**PF3D7_1309500, H/ACA ribonucleoprotein complex subunit, Plasmodium falciparum**

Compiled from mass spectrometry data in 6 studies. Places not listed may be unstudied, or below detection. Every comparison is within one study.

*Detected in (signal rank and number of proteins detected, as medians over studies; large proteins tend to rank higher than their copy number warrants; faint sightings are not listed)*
- cultured cells (Plasmodium falciparum with Homo sapiens) | rank 360 of 2600 (1 study)
- gametocytes | rank 660 of 4300 (1 study)
- cultured cells | rank 770 of 3800 (2 studies, 620 to 920)
- asexual blood stage (Plasmodium falciparum with Homo sapiens) | rank 1300 of 5900 (1 study)

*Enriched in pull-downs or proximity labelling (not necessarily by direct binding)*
- Md1-TurboID with biotin vs untagged wild type [streptavidin pull-downs from Plasmodium falciparum NF54 gametocytes]: quantified only in Md1-TurboID +biotin (n=3)
- SPM3-BirA*-GFP pull-down vs parental control pull-down [streptavidin pull-downs from Plasmodium falciparum 3D7-iGP stage III gametocytes grown in human erythrocytes]: 2.3-fold (n=3)